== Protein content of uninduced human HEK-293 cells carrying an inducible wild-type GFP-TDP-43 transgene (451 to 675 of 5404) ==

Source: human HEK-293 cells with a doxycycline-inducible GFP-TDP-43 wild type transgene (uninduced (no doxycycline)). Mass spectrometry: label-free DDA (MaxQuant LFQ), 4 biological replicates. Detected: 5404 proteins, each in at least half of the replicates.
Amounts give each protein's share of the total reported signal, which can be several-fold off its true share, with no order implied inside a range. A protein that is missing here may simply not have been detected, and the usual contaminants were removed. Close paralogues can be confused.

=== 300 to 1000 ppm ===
- ABCE1
- ACAT2
- ACIN1
- ACTR3
- ADSL
- ADSS2
- AHNAK
- AIMP1
- AKAP12
- ALDH7A1
- ANP32B
- API5
- ARF1/ARF3
- ARHGDIA
- ATAD3A
- ATP1B3
- ATP5PB
- BCAP31
- BCLAF1
- BOLA2
- BSG
- BUB3
- CACYBP
- CAPZA1
- CAPZB
- CBX5
- CCAR2
- CDC37
- CKAP5
- CNBP
- COPB1
- CSNK2A1/CSNK2A3
- CTNNA1
- CTTN
- DDX6
- DEK
- DHX15
- DNMT1
- DUT
- ECHS1
- EEA1
- eGFP_TDP_43_WT
- EIF1/EIF1B
- EIF1AX/EIF1AY
- EIF2S2
- EIF3D
- EIF3E
- EIF4A3
- ELAVL1
- ERP29
- ESD
- ETF1
- ETFB
- FDPS
- FEN1
- FKBP1A
- FTSJ3
- FUBP3
- GARS1
- GSR
- GTPBP4
- HADHA
- HARS1
- HK1
- HMGB2
- HMGCS1
- HNRNPH3
- IGF2BP3
- ISYNA1
- KARS1
- KRT18
- KRT19
- LAP3
- LBR
- MAPRE1
- MARCKSL1
- MCM2
- MCM6
- MEX3D
- MT-CO2
- MYL12A/MYL12B/MYL9
- NAA15
- NAXE
- NUCKS1
- NUDT5
- NUP93
- PCMT1
- PNN
- PNP
- PRRC2C
- PSIP1
- PSMB1
- PSMD3
- PUF60
- RAB11B
- RAB7A
- RBM4
- RBM8A
- RCC1
- RCC2
- RCN2
- RNH1
- RPA3
- RPL14
- RPL21
- RPL34
- RPS7
- RRP1B
- SAE1
- SKP1
- SLK
- SMARCA5
- SMC4
- SNU13
- SRP14
- SRRM2
- SRSF7
- STOML2
- SUGT1
- TBCE
- TetR
- TFAM
- TPM4
- TPP2
- TPT1
- TTLL12
- TXNDC12
- U2AF1
- UBAP2L
- UBE2V1
- UQCRC2
- USP5
- WDR77
- XPO1
- XRN2
- YWHAG
- YWHAH

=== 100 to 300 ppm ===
- ACSL3
- ACTN1
- ACTR1A
- ANXA11
- AP1B1
- BASP1
- CCAR1
- CHERP
- CHORDC1
- CKMT1A
- CNPY2
- COPB2
- COPS4
- CORO1C
- DCTN1
- DDOST
- DDT/DDTL
- DDX18
- DHX30
- DKC1
- DPYSL3
- EIF3J
- EIF4H
- EIF5
- ELOC
- EWSR1
- FABP5
- FH
- FSCN1
- FUS
- HCFC1
- HNRNPUL2
- HSD17B10
- HSPA4L
- HUWE1
- IARS2
- IDH3A
- KIF11
- KLC1
- LETM1
- LRRC47
- MACF1
- MDC1
- MSH6
- MTDH
- MTPN
- MTREX
- NARS1
- PDLIM1
- PGM1
- PLXNA1
- PPM1G
- PPP2CB
- PPP2R2A
- PRPF6
- PRPS1
- PSAT1
- PSMA6
- PSME1
- PYGL
- RAD50
- RBM39
- RDX
- RPLP1
- RRBP1
- SARS1
- SDHA
- SERPINH1
- SLC1A5
- SNRPD2
- SRP54
- STAU1
- SUPT5H
- TCERG1
- THRAP3
- TMX1
- TOMM70
- UBE2L3
- UPF1
- USP14
- VAPA
- VBP1
- VRK1
- WARS1
- WDR1
- WDR12
- WDR47
- XPNPEP1